**Rattus norvegicus Pold3 DNA polymerase delta subunit 3 [A0A8I6G366]**

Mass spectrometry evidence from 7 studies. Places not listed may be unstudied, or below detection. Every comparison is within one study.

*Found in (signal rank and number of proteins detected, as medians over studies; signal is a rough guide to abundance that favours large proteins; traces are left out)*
- heart primordium; no. 1700 of 7200 (1 study)
- primitive heart tube; no. 2500 of 7100 (1 study)
- PC12 cells; no. 2200 of 3900 (1 study)
- neurointermediate lobe of pituitary; no. 3100 of 7800 (1 study)
- INS-1E cells; no. 3600 of 10000 (1 study)
- NR8383 cells; no. 2800 of 6000 (1 study)
- R28 cells; no. 2800 of 4200 (1 study)

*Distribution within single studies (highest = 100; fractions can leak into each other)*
- fractions of INS-1E cells: cytoplasm 100, whole 56, membranes 23, nucleus 17

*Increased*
- 3 days of differentiation vs undifferentiated myoblasts, in membrane-enriched fraction of rat L6 myoblast cell line differentiated into myotubes: 1.6× (n=3)
- 7-day myotubes vs undifferentiated myoblasts, in membrane-enriched fraction of rat L6 myoblast cell line differentiated into myotubes: 2× (n=3)

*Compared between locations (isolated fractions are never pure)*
- membrane fraction vs total lysate, in Rattus norvegicus INS-1E cells: 2.8× lower (n=3)
- nucleus vs total lysate, in Rattus norvegicus INS-1E cells: 3.1× lower (n=3)